**Proximity partners of the MAF short isoform (C-terminal BioID2) in human MCF7 breast cancer cells**

The transcription factor MAF exists as long and short isoforms, and amplification of its gene in breast cancer is associated with metastatic spread. The short isoform was fused at its C-terminus to BioID2, a promiscuous biotin ligase, and expressed in MCF7 cells exposed to biotin. Streptavidin captures from these cells were compared with captures from cells expressing BioID2 alone.

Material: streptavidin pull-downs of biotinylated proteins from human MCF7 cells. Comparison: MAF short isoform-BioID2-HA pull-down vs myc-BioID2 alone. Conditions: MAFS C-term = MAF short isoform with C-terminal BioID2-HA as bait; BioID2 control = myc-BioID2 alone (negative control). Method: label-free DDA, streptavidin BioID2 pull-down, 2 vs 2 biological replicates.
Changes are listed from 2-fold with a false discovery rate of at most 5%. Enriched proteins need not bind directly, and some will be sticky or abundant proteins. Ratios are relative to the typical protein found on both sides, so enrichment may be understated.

Of 1475 proteins compared, 31 were enriched.

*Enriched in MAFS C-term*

| Gene | Protein name | Fold change | Replicates agreeing |
| --- | --- | --- | --- |
| MAF | Transcription factor Maf | 560-fold | 2/2 |
| ZNF217 | Zinc finger protein 217 | 100-fold | 2/2 |
| TAOK1 | Serine/threonine-protein kinase TAO1 | 93-fold | 2/2 |
| NCOR2 | Nuclear receptor corepressor 2 | 65-fold | 2/2 |
| EP400 | E1A-binding protein p400 | 57-fold | 2/2 |
| TTF1 | Transcription termination factor 1 | 31-fold | 2/2 |
| TRIM33 | E3 ubiquitin-protein ligase TRIM33 | 29-fold | 2/2 |
| ARID1A | AT-rich interactive domain-containing protein 1A | 29-fold | 2/2 |
| SMCHD1 | Structural maintenance of chromosomes flexible hinge domain-containing protein 1 | 24-fold | 2/2 |
| RREB1 | Ras-responsive element-binding protein 1 | 22-fold | 2/2 |
| RIF1 | Telomere-associated protein RIF1 | 18-fold | 2/2 |
| TRPS1 | Zinc finger transcription factor Trps1 | 16-fold | 2/2 |
| WIZ | Protein Wiz | 15-fold | 2/2 |
| INTS1 | Integrator complex subunit 1 | 13-fold | 2/2 |
| RCOR1 | REST corepressor 1 | 13-fold | 2/2 |
| KDM1A | Lysine-specific histone demethylase 1A | 13-fold | 2/2 |
| NCOA3 | Nuclear receptor coactivator 3 | 12-fold | 2/2 |
| SMARCD2 | SWI/SNF-related matrix-associated actin-dependent regulator of chromatin subfamily D member 2 | 11-fold | 2/2 |
| ARID2 | AT-rich interactive domain-containing protein 2 | 9.7-fold | 2/2 |
| SMARCC1 | SWI/SNF complex subunit SMARCC1 | 8-fold | 2/2 |
| SMARCA4 | SWI/SNF-related matrix-associated actin-dependent regulator of chromatin subfamily A member 4 | 7.9-fold | 2/2 |
| ZHX2 | Zinc fingers and homeoboxes protein 2 | 7.4-fold | 2/2 |
| TCF20 | Transcription factor 20 | 7.3-fold | 2/2 |
| CHAMP1 | Chromosome alignment-maintaining phosphoprotein 1 | 6.5-fold | 2/2 |
| ACTL6A | Actin-like protein 6A | 6.5-fold | 2/2 |
| SMARCB1 | SWI/SNF-related matrix-associated actin-dependent regulator of chromatin subfamily B member 1 | 6.3-fold | 2/2 |
| PBRM1 | Protein polybromo-1 | 6-fold | 2/2 |
| BPTF | Nucleosome-remodeling factor subunit BPTF | 5.7-fold | 2/2 |
| OGT | UDP-N-acetylglucosamine--peptide N-acetylglucosaminyltransferase 110 kDa subunit | 5.6-fold | 2/2 |
| KAT5 | Histone acetyltransferase KAT5 | 4.8-fold | 2/2 |
| TOP1 | DNA topoisomerase 1 | 4.7-fold | 2/2 |

Many subunits of SWI/SNF chromatin remodellers stand out, including ARID1A, ARID2, PBRM1, SMARCA4, SMARCB1, SMARCC1, SMARCD2 and ACTL6A, covering both BAF and PBAF forms. The histone demethylase KDM1A and its partners RCOR1 and ZNF217 are enriched as well, as is the nuclear receptor coactivator NCOA3.